Danio rerio usp7 (Ubiquitin carboxyl-terminal hydrolase 7) [A0A8M3B8A7]

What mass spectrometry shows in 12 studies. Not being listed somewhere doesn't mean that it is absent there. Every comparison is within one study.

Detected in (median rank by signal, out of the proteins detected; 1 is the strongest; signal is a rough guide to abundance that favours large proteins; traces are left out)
sperm [rank 170 of 4700 (1 study)]
larval trunk [rank 560 of 5700 (1 study)]
embryo [rank 690 of 5700 (2 studies, 560 to 820)]
PAC2 cells [rank 780 of 6400 (1 study)]
ventricle [rank 830 of 5000 (1 study)]
larva [rank 720 of 3700 (2 studies, 640 to 800)]
atrium [rank 880 of 5300 (1 study)]
eye [rank 680 of 2700 (1 study)]
gastrointestinal tract [rank 940 of 1700 (1 study)]
liver [rank 1800 of 5200 (1 study)]

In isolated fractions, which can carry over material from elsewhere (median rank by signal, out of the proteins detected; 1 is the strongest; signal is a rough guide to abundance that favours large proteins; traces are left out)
lens, nucleus [rank 370 of 1500 (1 study)]
lens, cortex [rank 380 of 1600 (1 study)]